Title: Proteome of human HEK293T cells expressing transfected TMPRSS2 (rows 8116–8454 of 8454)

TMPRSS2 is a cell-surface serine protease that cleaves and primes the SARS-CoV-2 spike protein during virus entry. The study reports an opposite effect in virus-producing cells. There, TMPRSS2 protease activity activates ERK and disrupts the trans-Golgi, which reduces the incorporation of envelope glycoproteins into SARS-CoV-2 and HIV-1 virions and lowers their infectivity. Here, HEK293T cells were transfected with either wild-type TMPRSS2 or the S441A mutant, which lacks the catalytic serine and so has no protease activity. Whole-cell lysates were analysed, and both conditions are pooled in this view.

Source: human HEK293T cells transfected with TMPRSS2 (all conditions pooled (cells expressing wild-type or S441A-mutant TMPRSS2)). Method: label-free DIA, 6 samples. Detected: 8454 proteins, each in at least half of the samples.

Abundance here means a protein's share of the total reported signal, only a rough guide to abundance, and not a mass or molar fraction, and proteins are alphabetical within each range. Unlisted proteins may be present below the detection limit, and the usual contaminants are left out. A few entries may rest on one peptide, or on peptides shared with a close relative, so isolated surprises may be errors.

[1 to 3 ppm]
ACTN2 (Alpha-actinin-2)
ADCY6 (Adenylate cyclase type 6)
AHNAK2 (Protein AHNAK2)
AMOTL2 (Angiomotin-like protein 2)
APOE (Apolipoprotein E)
ARC (Activity-regulated cytoskeleton-associated protein)
AREL1 (Apoptosis-resistant E3 ubiquitin protein ligase 1)
ARHGEF28 (Rho guanine nucleotide exchange factor 28)
ARL16 (ADP-ribosylation factor-like protein 16)
ASXL1 (Polycomb group protein ASXL1)
ATP6V1G2 (V-type proton ATPase subunit G 2)
ATP9B (Probable phospholipid-transporting ATPase IIB)
BNIP3 (BCL2/adenovirus E1B 19 kDa protein-interacting protein 3)
C10orf67 (Uncharacterized protein C10orf67, mitochondrial)
C11orf96 (Uncharacterized protein C11orf96)
C8orf48 (Uncharacterized protein C8orf48)
CAB39L (Calcium-binding protein 39-like)
CAMKK1 (Calcium/calmodulin-dependent protein kinase kinase 1)
CCDC57 (Coiled-coil domain-containing protein 57)
CCSAP (Centriole, cilia and spindle-associated protein)
CCSER1 (Serine-rich coiled-coil domain-containing protein 1)
CDC20 (Cell division cycle protein 20 homolog)
CDC42BPG (Serine/threonine-protein kinase MRCK gamma)
CEP295 (Centrosomal protein of 295 kDa)
CEP72 (Centrosomal protein of 72 kDa)
CEP95 (Centrosomal protein of 95 kDa)
CHRAC1 (Chromatin accessibility complex protein 1)
CHST12 (Carbohydrate sulfotransferase 12)
CIR1 (Corepressor interacting with RBPJ 1)
CITED2 (Cbp/p300-interacting transactivator 2)
CNTNAP3 (Contactin-associated protein-like 3)
COCH (Cochlin)
COLGALT2 (Procollagen galactosyltransferase 2)
CPLX1 (Complexin-1)
CSRNP2 (Cysteine/serine-rich nuclear protein 2)
CTSL (Procathepsin L)
CYBA (Cytochrome b-245 light chain)
DAB2 (Disabled homolog 2)
DACT1 (Dapper homolog 1)
DCAF10 (DDB1- and CUL4-associated factor 10)
DCAF12 (DDB1- and CUL4-associated factor 12)
DCBLD1 (Discoidin, CUB and LCCL domain-containing protein 1)
DCLRE1C (Protein artemis)
DCTN6 (Dynactin subunit 6)
DENND3 (DENN domain-containing protein 3)
DESI2 (Deubiquitinase DESI2)
DOCK10 (Dedicator of cytokinesis protein 10)
DTD2 (D-aminoacyl-tRNA deacylase 2)
DYRK1B (Dual specificity tyrosine-phosphorylation-regulated kinase 1B)
E4F1 (Transcription factor E4F1)
EAF1 (ELL-associated factor 1)
EFNB2 (Ephrin-B2)
EIF2AK1 (Eukaryotic translation initiation factor 2-alpha kinase 1)
ELAC1 (Zinc phosphodiesterase ELAC protein 1)
ELF1 (ETS-related transcription factor Elf-1)
ELOVL5 (Very long chain fatty acid elongase 5)
EPB41L4B (Band 4.1-like protein 4B)
ESPNL (Espin-like protein)
ETNK1 (Ethanolamine kinase 1)
FAM135A (Protein FAM135A)
FAN1 (Fanconi-associated nuclease 1)
FANCF (Fanconi anemia group F protein)
FANCM (Fanconi anemia group M protein)
FAT3 (Protocadherin Fat 3)
FBXL14 (F-box/LRR-repeat protein 14)
FBXL4 (F-box/LRR-repeat protein 4)
FBXO5 (F-box only protein 5)
FCHO1 (F-BAR domain only protein 1)
FLT1 (Vascular endothelial growth factor receptor 1)
FMN2 (Formin-2)
FN1 (Fibronectin)
FOXD2 (Forkhead box protein D2)
GALNT13 (Polypeptide N-acetylgalactosaminyltransferase 13)
GAP43 (Neuromodulin)
GARNL3 (GTPase-activating Rap/Ran-GAP domain-like protein 3)
GJA1 (Gap junction alpha-1 protein)
GJC1 (Gap junction gamma-1 protein)
GLT8D1 (Glycosyltransferase 8 domain-containing protein 1)
GMFG (Glia maturation factor gamma)
GPATCH2L (G patch domain-containing protein 2-like)
GPATCH3 (G patch domain-containing protein 3)
GREB1 (Protein GREB1)
GSC (Homeobox protein goosecoid)
GTDC1 (tRNA-queuosine alpha-mannosyltransferase)
H2AX (Histone H2AX)
HOMER3 (Homer protein homolog 3)
HOXB7 (Homeobox protein Hox-B7)
HOXB8/HOXC8 (Homeobox protein Hox-B8)
HSF2 (Heat shock factor protein 2)
HTRA1 (Serine protease HTRA1)
ID3 (DNA-binding protein inhibitor ID-3)
ID4 (DNA-binding protein inhibitor ID-4)
IFFO2 (Intermediate filament family orphan 2)
IGDCC4 (Immunoglobulin superfamily DCC subclass member 4)
IL18 (Interleukin-18)
ITGB5 (Integrin beta-5)
ITPKC (Inositol-trisphosphate 3-kinase C)
JOSD2 (Josephin-2)
JUNB (Transcription factor JunB)
KCNJ8 (ATP-sensitive inward rectifier potassium channel 8)
KCTD20 (BTB/POZ domain-containing protein KCTD20)
KIAA1328 (Protein hinderin)
KLHL13 (Kelch-like protein 13)
KLHL29 (Kelch-like protein 29)
KLHL8 (Kelch-like protein 8)
KMT2E (Inactive histone-lysine N-methyltransferase 2E)
LAMA3 (Laminin subunit alpha-3)
LAMA5 (Laminin subunit alpha-5)
LIPE (Hormone-sensitive lipase)
LIX1L (LIX1-like protein)
LRRC28 (Leucine-rich repeat-containing protein 28)
LRRK2 (Leucine-rich repeat serine/threonine-protein kinase 2)
LZTS1 (Leucine zipper putative tumor suppressor 1)
MAGEA1 (Melanoma-associated antigen 1)
MAGEA11 (Melanoma-associated antigen 11)
MAP3K5 (Mitogen-activated protein kinase kinase kinase 5)
MAPK11 (Mitogen-activated protein kinase 11)
MBD6 (Methyl-CpG-binding domain protein 6)
MCF2L (Guanine nucleotide exchange factor DBS)
MIER2 (Mesoderm induction early response protein 2)
MMACHC (Cyanocobalamin reductase / alkylcobalamin dealkylase)
MRPL30 (Large ribosomal subunit protein uL30m)
MSMO1 (Methylsterol monooxygenase 1)
MT-CO3 (Cytochrome c oxidase subunit 3)
MVB12B (Multivesicular body subunit 12B)
N4BP3 (NEDD4-binding protein 3)
NDUFC2-KCTD14/NDUFC2 (NADH dehydrogenase [ubiquinone] 1 subunit C2, isoform 2)
NID2 (Nidogen-2)
NIPA1 (Magnesium transporter NIPA1)
NPHP1 (Nephrocystin-1)
NR1D2 (Nuclear receptor subfamily 1 group D member 2)
ODF2L (Protein BCAP)
ORAI1 (Calcium release-activated calcium channel protein 1)
OSBP2 (Oxysterol-binding protein 2)
OTULINL (Inactive ubiquitin thioesterase OTULINL)
PALM (Paralemmin-1)
PCK1 (Phosphoenolpyruvate carboxykinase, cytosolic [GTP])
PCTP (Phosphatidylcholine transfer protein)
PEX16 (Peroxisomal membrane protein PEX16)
PIGB (GPI alpha-1,2-mannosyltransferase 3)
PIGM (GPI alpha-1,4-mannosyltransferase I, catalytic subunit)
PIGQ (Phosphatidylinositol N-acetylglucosaminyltransferase subunit Q)
PKIG (cAMP-dependent protein kinase inhibitor gamma)
PLPPR4 (Phospholipid phosphatase-related protein type 4)
PLTP (Phospholipid transfer protein)
PMM1 (Phosphomannomutase 1)
PPP1R12B (Protein phosphatase 1 regulatory subunit 12B)
PRAG1 (Inactive tyrosine-protein kinase PRAG1)
PRELID3B (PRELI domain containing protein 3B)
PROSER3 (Proline and serine-rich protein 3)
PTOV1 (Prostate tumor-overexpressed gene 1 protein)
PTPN6 (Tyrosine-protein phosphatase non-receptor type 6)
PTTG1/PTTG2 (Securin)
PXMP2 (Peroxisomal membrane protein 2)
RAB27B (Ras-related protein Rab-27B)
RASA4B/RASA4 (Ras GTPase-activating protein 4B)
RASSF7 (Ras association domain-containing protein 7)
RBAK (RB-associated KRAB zinc finger protein)
RBKS (Ribokinase)
RCE1 (CAAX prenyl protease 2)
REPS2 (RalBP1-associated Eps domain-containing protein 2)
RETREG1 (Reticulophagy regulator 1)
RINL (Ras and Rab interactor-like protein)
RNF103 (E3 ubiquitin-protein ligase RNF103)
RNF167 (E3 ubiquitin-protein ligase RNF167)
RNF168 (E3 ubiquitin-protein ligase RNF168)
RNFT1 (E3 ubiquitin-protein ligase RNFT1)
SANBR (SANT and BTB domain regulator of class switch recombination)
SATB1 (DNA-binding protein SATB1)
SERPINF1 (Pigment epithelium-derived factor)
SH2B2 (SH2B adapter protein 2)
SHB (SH2 domain-containing adapter protein B)
SHLD3 (Shieldin complex subunit 3)
SIAH1 (E3 ubiquitin-protein ligase SIAH1)
SIGIRR (Single Ig IL-1-related receptor)
SIM2 (Single-minded homolog 2)
SLC22A5 (Organic cation/carnitine transporter 2)
SLC25A44 (Solute carrier family 25 member 44)
SLC44A5 (Choline transporter-like protein 5)
SLC7A5 (Large neutral amino acids transporter small subunit 1)
SMDT1 (Essential MCU regulator, mitochondrial)
SMIM13 (Small integral membrane protein 13)
SNCB (Beta-synuclein)
SNX16 (Sorting nexin-16)
SPATA18 (Mitochondria-eating protein)
SPIRE2 (Protein spire homolog 2)
SPRY1 (Protein sprouty homolog 1)
STK40 (Serine/threonine-protein kinase 40)
STON2 (Stonin-2)
SYDE2 (Rho GTPase-activating protein SYDE2)
SYT7 (Synaptotagmin-7)
TAP1 (Antigen peptide transporter 1)
TCAF2 (TRPM8 channel-associated factor 2)
TCF3 (Transcription factor E2-alpha)
TEP1 (Telomerase protein component 1)
TESK1 (Dual specificity testis-specific protein kinase 1)
TET2 (Methylcytosine dioxygenase TET2)
TET3 (Methylcytosine dioxygenase TET3)
THAP1 (THAP domain-containing protein 1)
THAP10 (THAP domain-containing protein 10)
TLCD2 (TLC domain-containing protein 2)
TMCO6 (Transmembrane and coiled-coil domain-containing protein 6)
TMEM100 (Transmembrane protein 100)
TMEM132E (Transmembrane protein 132E)
TMEM183BP/TMEM183A (Putative transmembrane protein 183BP)
TMEM237 (Transmembrane protein 237)
TMEM256 (Transmembrane protein 256)
TMEM39A (Transmembrane protein 39A)
TNFRSF10D (Tumor necrosis factor receptor superfamily member 10D)
TRAF1 (TNF receptor-associated factor 1)
TRANK1 (TPR and ankyrin repeat-containing protein 1)
TRAPPC5 (Trafficking protein particle complex subunit 5)
TSTD2 (Thiosulfate sulfurtransferase/rhodanese-like domain-containing protein 2)
TTC39B (Tetratricopeptide repeat protein 39B)
TTC7A (Tetratricopeptide repeat protein 7A)
TUB (Tubby protein homolog)
UBE2A/UBE2B (Ubiquitin-conjugating enzyme E2 A)
UNC5B (Netrin receptor UNC5B)
VASN (Vasorin)
VAX2 (Ventral anterior homeobox 2)
VCAN (Versican core protein)
WDR45B (WD repeat domain phosphoinositide-interacting protein 3)
WIPI1 (WD repeat domain phosphoinositide-interacting protein 1)
YBX2 (Y-box-binding protein 2)
ZBTB37 (Zinc finger and BTB domain-containing protein 37)
ZDHHC18 (Palmitoyltransferase ZDHHC18)
ZDHHC7 (Palmitoyltransferase ZDHHC7)
ZDHHC8 (Palmitoyltransferase ZDHHC8)
ZFAT (Zinc finger protein ZFAT)
ZNF107 (Zinc finger protein 107)
ZNF197 (Zinc finger protein 197)
ZNF286B/ZNF286A (Putative zinc finger protein 286B)
ZNF317 (Zinc finger protein 317)
ZNF333 (Zinc finger protein 333)
ZNF337 (Zinc finger protein 337)
ZNF394 (Zinc finger protein 394)
ZNF518B (Zinc finger protein 518B)
ZNF526 (Zinc finger protein 526)
ZNF543 (Zinc finger protein 543)
ZNF678 (Zinc finger protein 678)
ZNF680 (Zinc finger protein 680)
ZNF7 (Zinc finger protein 7)
ZNF714 (Zinc finger protein 714)
ZNF780A (Zinc finger protein 780A)
ZNF787 (Zinc finger protein 787)
ZNF92 (Zinc finger protein 92)
ZNRD2 (Protein ZNRD2)
ZSCAN31 (Zinc finger and SCAN domain-containing protein 31)
ZYG11A (Protein zyg-11 homolog A)

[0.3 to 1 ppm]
ACVR1B (Activin receptor type-1B)
ADGRD2 (Adhesion G protein-coupled receptor D2)
AMIGO1 (Amphoterin-induced protein 1)
ANKIB1 (Ankyrin repeat and IBR domain-containing protein 1)
ARHGAP31 (Rho GTPase-activating protein 31)
ASB1 (Ankyrin repeat and SOCS box protein 1)
BTBD8 (BTB/POZ domain-containing protein 8)
C2orf27A (Uncharacterized protein C2orf27A)
CETN2 (Centrin-2)
CHST7 (Carbohydrate sulfotransferase 7)
CNTLN (Centlein)
CPE (Carboxypeptidase E)
CYP11B1/CYP11B2 (Cytochrome P450 11B1, mitochondrial)
DACT3 (Dapper homolog 3)
DAGLA (Diacylglycerol lipase-alpha)
DCBLD2 (Discoidin, CUB and LCCL domain-containing protein 2)
DENND1B (DENN domain-containing protein 1B)
DHX32 (Putative pre-mRNA-splicing factor ATP-dependent RNA helicase DHX32)
DOLPP1 (Dolichyldiphosphatase 1)
DZIP1 (Cilium assembly protein DZIP1)
ERG28 (Ergosterol biosynthetic protein 28 homolog)
F2RL1 (Proteinase-activated receptor 2)
FBXL17 (F-box/LRR-repeat protein 17)
GCNT1 (Beta-1,3-galactosyl-O-glycosyl-glycoprotein beta-1,6-N-acetylglucosaminyltransferase)
GRB14 (Growth factor receptor-bound protein 14)
HABP4 (Intracellular hyaluronan-binding protein 4)
HINFP (Histone H4 transcription factor)
HPS1 (BLOC-3 complex member HPS1)
IFNGR1 (Interferon gamma receptor 1)
ING1 (Inhibitor of growth protein 1)
IPMK (Inositol polyphosphate multikinase)
ITGB3 (Integrin beta-3)
JOSD1 (Josephin-1)
KDELR2 (ER lumen protein-retaining receptor 2)
KIAA0232 (Uncharacterized protein KIAA0232)
KIZ (Centrosomal protein kizuna)
LAGE3 (EKC/KEOPS complex subunit LAGE3)
LIAT1 (Protein LIAT1)
LIPT1 (Lipoyl amidotransferase LIPT1, mitochondrial)
LMX1B/LMX1A (LIM homeobox transcription factor 1-beta)
MANSC1 (MANSC domain-containing protein 1)
MAP9 (Microtubule-associated protein 9)
MARK3 (MAP/microtubule affinity-regulating kinase 3)
MEX3C (RNA-binding E3 ubiquitin-protein ligase MEX3C)
MEX3D (RNA-binding protein MEX3D)
MFSD8 (Major facilitator superfamily domain-containing protein 8)
NADK (NAD kinase)
NQO2 (Ribosyldihydronicotinamide dehydrogenase [quinone])
PABPC4L (Polyadenylate-binding protein 4-like)
PCDHGA11 (Protocadherin gamma-A11)
PCNX2 (Pecanex-like protein 2)
PDE1B (Dual specificity calcium/calmodulin-dependent 3',5'-cyclic nucleotide phosphodiesterase 1B)
PKNOX2 (Homeobox protein PKNOX2)
PLIN5 (Perilipin-5)
POLQ (DNA polymerase theta)
POLR1H (DNA-directed RNA polymerase I subunit RPA12)
PPP2R2D (Serine/threonine-protein phosphatase 2A 55 kDa regulatory subunit B delta isoform)
PPRC1 (Peroxisome proliferator-activated receptor gamma coactivator-related protein 1)
PRNP (Major prion protein)
PYURF (Protein preY, mitochondrial)
REXO1L1P (Putative exonuclease GOR)
REXO5 (RNA exonuclease 5)
RILPL2 (RILP-like protein 2)
RIMKLB (Beta-citrylglutamate synthase B)
RNF4 (E3 ubiquitin-protein ligase RNF4)
SEC14L1 (SEC14-like protein 1)
SLC20A2 (Sodium-dependent phosphate transporter 2)
SOWAHD (Ankyrin repeat domain-containing protein SOWAHD)
STUM (Protein stum homolog)
SYT10 (Synaptotagmin-10)
SYT2 (Synaptotagmin-2)
TCF7L2 (Transcription factor 7-like 2)
TFPT (TCF3 fusion partner)
THAP5 (THAP domain-containing protein 5)
TNFAIP1 (BTB/POZ domain-containing adapter for CUL3-mediated RhoA degradation protein 2)
TXNL4B (Thioredoxin-like protein 4B)
UBA52 (Ubiquitin-ribosomal protein eL40 fusion protein)
WDR5B (WD repeat-containing protein 5B)
WNT5A (Protein Wnt-5a)
ZBED5 (Zinc finger BED domain-containing protein 5)
ZNF184 (Zinc finger protein 184)
ZNF32 (Zinc finger protein 32)
ZNF404 (Zinc finger protein 404)
ZNF417 (Zinc finger protein 417)
ZNF567/ZNF382 (Zinc finger protein 567)
ZNF624 (Zinc finger protein 624)
ZNF697 (Zinc finger protein 697)
ZSCAN2 (Zinc finger and SCAN domain-containing protein 2)

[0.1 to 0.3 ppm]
PABIR1 (PPP2R1A-PPP2R2A-interacting phosphatase regulator 1)
SMIM29 (Small integral membrane protein 29)